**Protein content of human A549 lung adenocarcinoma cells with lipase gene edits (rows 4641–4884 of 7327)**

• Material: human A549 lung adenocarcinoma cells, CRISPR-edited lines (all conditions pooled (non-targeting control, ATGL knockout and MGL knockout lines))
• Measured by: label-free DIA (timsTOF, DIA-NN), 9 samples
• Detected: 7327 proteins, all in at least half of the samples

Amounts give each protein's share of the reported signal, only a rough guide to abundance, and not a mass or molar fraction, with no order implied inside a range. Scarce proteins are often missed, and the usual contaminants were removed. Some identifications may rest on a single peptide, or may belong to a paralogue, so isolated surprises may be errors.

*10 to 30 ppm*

| symbol | accession | protein name |
| --- | --- | --- |
| AAR2 | Q9Y312 | Protein AAR2 homolog |
| AASDHPPT | Q9NRN7 | L-aminoadipate-semialdehyde dehydrogenase-phosphopantetheinyl transferase |
| ABHD16A | O95870 | Phosphatidylserine lipase ABHD16A |
| ABLIM1 | O14639 | Actin-binding LIM protein 1 |
| ACAD8 | Q9UKU7 | Isobutyryl-CoA dehydrogenase, mitochondrial |
| ACSM3 | Q53FZ2 | Acyl-coenzyme A synthetase ACSM3, mitochondrial |
| ACTR1B | P42025 | Beta-centractin |
| AGPAT1 | Q99943 | 1-acyl-sn-glycerol-3-phosphate acyltransferase alpha |
| ANAPC16 | Q96DE5 | Anaphase-promoting complex subunit 16 |
| ANKRD17 | O75179 | Ankyrin repeat domain-containing protein 17 |
| ANO10 | Q9NW15 | Anoctamin-10 |
| AP1S2 | P56377 | AP-1 complex subunit sigma-2 |
| APH1A | Q96BI3 | Gamma-secretase subunit APH-1A |
| ARFRP1 | Q13795 | ADP-ribosylation factor-related protein 1 |
| ARHGAP5 | Q13017 | Rho GTPase-activating protein 5 |
| ARHGEF28 | Q8N1W1 | Rho guanine nucleotide exchange factor 28 |
| ARK2N | Q96B23 | Protein ARK2N |
| ATM | Q13315 | Serine-protein kinase ATM |
| ATR | Q13535 | Serine/threonine-protein kinase ATR |
| B2M | P61769 | Beta-2-microglobulin |
| BLOC1S3 | Q6QNY0 | Biogenesis of lysosome-related organelles complex 1 subunit 3 |
| BRD7 | Q9NPI1 | Bromodomain-containing protein 7 |
| BRD8 | Q9H0E9 | Bromodomain-containing protein 8 |
| C18orf32 | Q8TCD1 | UPF0729 protein C18orf32 |
| C19orf25 | Q9UFG5 | UPF0449 protein C19orf25 |
| C1orf52 | Q8N6N3 | UPF0690 protein C1orf52 |
| CARD19 | Q96LW7 | Caspase recruitment domain-containing protein 19 |
| CARNMT1 | Q8N4J0 | Carnosine N-methyltransferase |
| CBL | P22681 | E3 ubiquitin-protein ligase CBL |
| CCDC127 | Q96BQ5 | Coiled-coil domain-containing protein 127 |
| CCDC186 | Q7Z3E2 | Coiled-coil domain-containing protein 186 |
| CD276 | Q5ZPR3 | CD276 antigen |
| CDC25B | P30305 | M-phase inducer phosphatase 2 |
| CDC26 | Q8NHZ8 | Anaphase-promoting complex subunit CDC26 |
| CDC42BPA | Q5VT25 | Serine/threonine-protein kinase MRCK alpha |
| CDK13 | Q14004 | Cyclin-dependent kinase 13 |
| CDKL5 | O76039 | Cyclin-dependent kinase-like 5 |
| CDKN2AIPNL | Q96HQ2 | CDKN2AIP N-terminal-like protein |
| CEP170B | Q9Y4F5 | Centrosomal protein of 170 kDa protein B |
| CGAS | Q8N884 | Cyclic GMP-AMP synthase |
| CIR1 | Q86X95 | Corepressor interacting with RBPJ 1 |
| CIZ1 | Q9ULV3 | Cip1-interacting zinc finger protein |
| CMTR2 | Q8IYT2 | Cap-specific mRNA (nucleoside-2'-O-)-methyltransferase 2 |
| CNNM3 | Q8NE01 | Metal transporter CNNM3 |
| CNOT7 | Q9UIV1 | CCR4-NOT transcription complex subunit 7 |
| COQ9 | O75208 | Ubiquinone biosynthesis protein COQ9, mitochondrial |
| COX11 | Q9Y6N1 | Cytochrome c oxidase assembly protein COX11, mitochondrial |
| COX19 | Q49B96 | Cytochrome c oxidase assembly protein COX19 |
| D2HGDH | Q8N465 | D-2-hydroxyglutarate dehydrogenase, mitochondrial |
| DBR1 | Q9UK59 | Lariat debranching enzyme |
| DCAF8 | Q5TAQ9 | DDB1- and CUL4-associated factor 8 |
| DDA1 | Q9BW61 | DET1- and DDB1-associated protein 1 |
| DHPS | P49366 | Deoxyhypusine synthase |
| DNAL1 | Q4LDG9 | Dynein axonemal light chain 1 |
| DNM3 | Q9UQ16 | Dynamin-3 |
| DPH5 | Q9H2P9 | Diphthine methyl ester synthase |
| DTWD2 | Q8NBA8 | tRNA-uridine aminocarboxypropyltransferase 2 |
| DUSP4 | Q13115 | Dual specificity protein phosphatase 4 |
| EEFSEC | P57772 | Selenocysteine-specific elongation factor |
| EIF1AD | Q8N9N8 | Probable RNA-binding protein EIF1AD |
| EMC9 | Q9Y3B6 | ER membrane protein complex subunit 9 |
| EPM2AIP1 | Q7L775 | EPM2A-interacting protein 1 |
| EXOC6 | Q8TAG9 | Exocyst complex component 6 |
| FAM20B | O75063 | Glycosaminoglycan xylosylkinase |
| FAM210A | Q96ND0 | Protein FAM210A |
| FAM32A | Q9Y421 | Protein FAM32A |
| FBLIM1 | Q8WUP2 | Filamin-binding LIM protein 1 |
| FHIP1B | Q8N612 | FHF complex subunit HOOK-interacting protein 1B |
| FIGNL1 | Q6PIW4 | Fidgetin-like protein 1 |
| FITM2 | Q8N6M3 | Acyl-coenzyme A diphosphatase FITM2 |
| FLRT3 | Q9NZU0 | Leucine-rich repeat transmembrane protein FLRT3 |
| FOXP1 | Q9H334 | Forkhead box protein P1 |
| FUCA2 | Q9BTY2 | Plasma alpha-L-fucosidase |
| FYTTD1 | Q96QD9 | UAP56-interacting factor |
| GALNT14 | Q96FL9 | Polypeptide N-acetylgalactosaminyltransferase 14 |
| GALNT4 | Q8N4A0 | Polypeptide N-acetylgalactosaminyltransferase 4 |
| GALT | P07902 | Galactose-1-phosphate uridylyltransferase |
| GCC1 | Q96CN9 | GRIP and coiled-coil domain-containing protein 1 |
| GCC2 | Q8IWJ2 | GRIP and coiled-coil domain-containing protein 2 |
| GCNT3 | O95395 | Beta-1,3-galactosyl-O-glycosyl-glycoprotein beta-1,6-N-acetylglucosaminyltransferase 3 |
| GEN1 | Q17RS7 | Flap endonuclease GEN homolog 1 |
| GINS3 | Q9BRX5 | DNA replication complex GINS protein PSF3 |
| GLTP | Q9NZD2 | Glycolipid transfer protein |
| GOLPH3L | Q9H4A5 | Golgi phosphoprotein 3-like |
| GPATCH1 | Q9BRR8 | G patch domain-containing protein 1 |
| GRAMD1B | Q3KR37 | Protein Aster-B |
| GRB10 | Q13322 | Growth factor receptor-bound protein 10 |
| GRK2 | P25098 | Beta-adrenergic receptor kinase 1 |
| GRN | P28799 | Progranulin |
| HAUS4 | Q9H6D7 | HAUS augmin-like complex subunit 4 |
| HDAC7 | Q8WUI4 | Histone deacetylase 7 |
| HFE | Q30201 | Hereditary hemochromatosis protein |
| HID1 | Q8IV36 | Protein HID1 |
| HPS3 | Q969F9 | BLOC-2 complex member HPS3 |
| HSD17B8 | Q92506 | (3R)-3-hydroxyacyl-CoA dehydrogenase |
| INTS10 | Q9NVR2 | Integrator complex subunit 10 |
| INTS2 | Q9H0H0 | Integrator complex subunit 2 |
| INTS5 | Q6P9B9 | Integrator complex subunit 5 |
| INTS8 | Q75QN2 | Integrator complex subunit 8 |
| IQGAP2 | Q13576 | Ras GTPase-activating-like protein IQGAP2 |
| ISCA2 | Q86U28 | Iron-sulfur cluster assembly 2 homolog, mitochondrial |
| KANSL3 | Q9P2N6 | KAT8 regulatory NSL complex subunit 3 |
| KAT7 | O95251 | Histone acetyltransferase KAT7 |
| KIAA1143 | Q96AT1 | Uncharacterized protein KIAA1143 |
| KIAA1217 | Q5T5P2 | Sickle tail protein homolog |
| KIDINS220 | Q9ULH0 | Kinase D-interacting substrate of 220 kDa |
| KIF1C | O43896 | Kinesin-like protein KIF1C |
| LGALS8 | O00214 | Galectin-8 |
| LPCAT4 | Q643R3 | Lysophospholipid acyltransferase LPCAT4 |
| LRCH3 | Q96II8 | DISP complex protein LRCH3 |
| LRP1 | Q07954 | Prolow-density lipoprotein receptor-related protein 1 |
| LRRC20 | Q8TCA0 | Leucine-rich repeat-containing protein 20 |
| MAP3K4 | Q9Y6R4 | Mitogen-activated protein kinase kinase kinase 4 |
| MAP4K5 | Q9Y4K4 | Mitogen-activated protein kinase kinase kinase kinase 5 |
| MCEE | Q96PE7 | Methylmalonyl-CoA epimerase, mitochondrial |
| MCM10 | Q7L590 | Protein MCM10 homolog |
| MED6 | O75586 | Mediator of RNA polymerase II transcription subunit 6 |
| MICAL1 | Q8TDZ2 | [F-actin]-monooxygenase MICAL1 |
| MINDY2 | Q8NBR6 | Ubiquitin carboxyl-terminal hydrolase MINDY-2 |
| MORC3 | Q14149 | MORC family CW-type zinc finger protein 3 |
| MRPS17 | Q9Y2R5 | Small ribosomal subunit protein uS17m |
| MRPS35 | P82673 | Small ribosomal subunit protein mS35 |
| MTM1 | Q13496 | Myotubularin |
| MYD88 | Q99836 | Myeloid differentiation primary response protein MyD88 |
| MZT1 | Q08AG7 | Mitotic-spindle organizing protein 1 |
| NBEA | Q8NFP9 | Neurobeachin |
| NCDN | Q9UBB6 | Neurochondrin |
| NCS1 | P62166 | Neuronal calcium sensor 1 |
| NFX1 | Q12986 | Transcriptional repressor NF-X1 |
| NFXL1 | Q6ZNB6 | NF-X1-type zinc finger protein NFXL1 |
| NFYC | Q13952 | Nuclear transcription factor Y subunit gamma |
| NIPSNAP3A | Q9UFN0 | Protein NipSnap homolog 3A |
| NOM1 | Q5C9Z4 | Nucleolar MIF4G domain-containing protein 1 |
| NSUN6 | Q8TEA1 | tRNA (cytosine(72)-C(5))-methyltransferase NSUN6 |
| NUBPL | Q8TB37 | Iron-sulfur cluster transfer protein NUBPL |
| NUDCD3 | Q8IVD9 | NudC domain-containing protein 3 |
| NUDT19 | A8MXV4 | Acyl-coenzyme A diphosphatase NUDT19 |
| NUDT2 | P50583 | Bis(5'-nucleosyl)-tetraphosphatase [asymmetrical] |
| NUF2 | Q9BZD4 | Kinetochore protein Nuf2 |
| OAS1 | P00973 | 2'-5'-oligoadenylate synthase 1 |
| ODR4 | Q5SWX8 | Protein odr-4 homolog |
| OSBPL3 | Q9H4L5 | Oxysterol-binding protein-related protein 3 |
| PAK5 | Q9P286 | Serine/threonine-protein kinase PAK 5 |
| PALM | O75781 | Paralemmin-1 |
| PANK4 | Q9NVE7 | 4'-phosphopantetheine phosphatase |
| PARG | Q86W56 | Poly(ADP-ribose) glycohydrolase |
| PARP2 | Q9UGN5 | Poly [ADP-ribose] polymerase 2 |
| PBX1 | P40424 | Pre-B-cell leukemia transcription factor 1 |
| PDZD11 | Q5EBL8 | PDZ domain-containing protein 11 |
| PEX14 | O75381 | Peroxisomal membrane protein PEX14 |
| PIAS2 | O75928 | E3 SUMO-protein ligase PIAS2 |
| PIGK | Q92643 | GPI-anchor transamidase |
| PIK3CB | P42338 | Phosphatidylinositol 4,5-bisphosphate 3-kinase catalytic subunit beta isoform |
| PKIG | Q9Y2B9 | cAMP-dependent protein kinase inhibitor gamma |
| PKN1 | Q16512 | Serine/threonine-protein kinase N1 |
| PLAU | P00749 | Urokinase-type plasminogen activator |
| PLAUR | Q03405 | Urokinase plasminogen activator surface receptor |
| PLEKHA1 | Q9HB21 | Pleckstrin homology domain-containing family A member 1 |
| PLEKHG3 | A1L390 | Pleckstrin homology domain-containing family G member 3 |
| PLPP3 | O14495 | Phospholipid phosphatase 3 |
| PNISR | Q8TF01 | Arginine/serine-rich protein PNISR |
| POLD4 | Q9HCU8 | DNA polymerase delta subunit 4 |
| POLE2 | P56282 | DNA polymerase epsilon subunit 2 |
| POLG | P54098 | DNA polymerase subunit gamma-1 |
| POLG2 | Q9UHN1 | DNA polymerase subunit gamma-2 |
| POMP | Q9Y244 | Proteasome maturation protein |
| POSTN | Q15063 | Periostin |
| PPP3CC | P48454 | Serine/threonine-protein phosphatase 2B catalytic subunit gamma isoform |
| PRPF39 | Q86UA1 | Pre-mRNA-processing factor 39 |
| PRR11 | Q96HE9 | Proline-rich protein 11 |
| PSMD10 | O75832 | 26S proteasome non-ATPase regulatory subunit 10 |
| PTPRM | P28827 | Receptor-type tyrosine-protein phosphatase mu |
| RAB11FIP5 | Q9BXF6 | Rab11 family-interacting protein 5 |
| RAB12 | Q6IQ22 | Ras-related protein Rab-12 |
| RABGEF1 | Q9UJ41 | Rab5 GDP/GTP exchange factor |
| RAD54B | Q9Y620 | DNA repair and recombination protein RAD54B |
| RAMAC | Q9BTL3 | RNA guanine-N7 methyltransferase activating subunit |
| RBFA | Q8N0V3 | Putative ribosome-binding factor A, mitochondrial |
| RBFOX2 | O43251 | RNA binding protein fox-1 homolog 2 |
| RBM23 | Q86U06 | Probable RNA-binding protein 23 |
| RBM6 | P78332 | RNA-binding protein 6 |
| RCC1L | Q96I51 | RCC1-like G exchanging factor-like protein |
| RELB | Q01201 | Transcription factor RelB |
| RFFL | Q8WZ73 | E3 ubiquitin-protein ligase rififylin |
| RING1 | Q06587 | E3 ubiquitin-protein ligase RING1 |
| RNF185 | Q96GF1 | E3 ubiquitin-protein ligase RNF185 |
| ROR1 | Q01973 | Inactive tyrosine-protein kinase transmembrane receptor ROR1 |
| RRP7A | Q9Y3A4 | Ribosomal RNA-processing protein 7 homolog A |
| RSL24D1 | Q9UHA3 | Probable ribosome biogenesis protein RLP24 |
| RTF2 | Q9BY42 | Replication termination factor 2 |
| SELENOO | Q9BVL4 | Protein adenylyltransferase SelO, mitochondrial |
| SENP1 | Q9P0U3 | Sentrin-specific protease 1 |
| SERPINB8 | P50452 | Serpin B8 |
| SETD1A | O15047 | Histone-lysine N-methyltransferase SETD1A |
| SIPA1L1 | O43166 | Signal-induced proliferation-associated 1-like protein 1 |
| SLC23A2 | Q9UGH3 | Solute carrier family 23 member 2 |
| SLC25A46 | Q96AG3 | Mitochondrial outer membrane protein SLC25A46 |
| SLU7 | O95391 | Pre-mRNA-splicing factor SLU7 |
| SMAP2 | Q8WU79 | Stromal membrane-associated protein 2 |
| SMG6 | Q86US8 | Telomerase-binding protein EST1A |
| SMYD3 | Q9H7B4 | Histone-lysine N-methyltransferase SMYD3 |
| SOAT1 | P35610 | Sterol O-acyltransferase 1 |
| SP100 | P23497 | Nuclear autoantigen Sp-100 |
| SPRYD7 | Q5W111 | SPRY domain-containing protein 7 |
| SUDS3 | Q9H7L9 | Sin3 histone deacetylase corepressor complex component SDS3 |
| TADA2B | Q86TJ2 | Transcriptional adapter 2-beta |
| TAF12 | Q16514 | Transcription initiation factor TFIID subunit 12 |
| TAF6L | Q9Y6J9 | TAF6-like RNA polymerase II p300/CBP-associated factor-associated factor 65 kDa subunit 6L |
| TAF7 | Q15545 | Transcription initiation factor TFIID subunit 7 |
| TBC1D10B | Q4KMP7 | TBC1 domain family member 10B |
| TBC1D8 | O95759 | TBC1 domain family member 8 |
| TEP1 | Q99973 | Telomerase protein component 1 |
| TFCP2L1 | Q9NZI6 | Transcription factor CP2-like protein 1 |
| TFPI | P10646 | Tissue factor pathway inhibitor |
| TIMP1 | P01033 | Metalloproteinase inhibitor 1 |
| TLCD3A | Q8TBR7 | TLC domain-containing protein 3A |
| TMED3 | Q9Y3Q3 | Transmembrane emp24 domain-containing protein 3 |
| TMEM132A | Q24JP5 | Transmembrane protein 132A |
| TMEM201 | Q5SNT2 | Transmembrane protein 201 |
| TMEM223 | A0PJW6 | Transmembrane protein 223 |
| TPMT | P51580 | Thiopurine S-methyltransferase |
| TRAPPC1 | Q9Y5R8 | Trafficking protein particle complex subunit 1 |
| TRAPPC9 | Q96Q05 | Trafficking protein particle complex subunit 9 |
| TRIM11 | Q96F44 | E3 ubiquitin-protein ligase TRIM11 |
| TRIM3 | O75382 | Tripartite motif-containing protein 3 |
| TSC22D2 | O75157 | TSC22 domain family protein 2 |
| TSPAN14 | Q8NG11 | Tetraspanin-14 |
| TUFT1 | Q9NNX1 | Tuftelin |
| TYW1 | Q9NV66 | S-adenosyl-L-methionine-dependent tRNA 4-demethylwyosine synthase TYW1 |
| UBE2Q1 | Q7Z7E8 | Ubiquitin-conjugating enzyme E2 Q1 |
| UBL7 | Q96S82 | Ubiquitin-like protein 7 |
| UCKL1 | Q9NWZ5 | Uridine-cytidine kinase-like 1 |
| UNC119B | A6NIH7 | Protein unc-119 homolog B |
| USP34 | Q70CQ2 | Ubiquitin carboxyl-terminal hydrolase 34 |
| UTP23 | Q9BRU9 | rRNA-processing protein UTP23 homolog |
| UXT | Q9UBK9 | Protein UXT |
| VANGL1 | Q8TAA9 | Vang-like protein 1 |
| VCAN | P13611 | Versican core protein |
| VPS39 | Q96JC1 | Vam6/Vps39-like protein |
| WDR45 | Q9Y484 | WD repeat domain phosphoinositide-interacting protein 4 |
| XPO6 | Q96QU8 | Exportin-6 |
| YEATS4 | O95619 | YEATS domain-containing protein 4 |
| ZNF687 | Q8N1G0 | Zinc finger protein 687 |
| ZNHIT3 | Q15649 | Zinc finger HIT domain-containing protein 3 |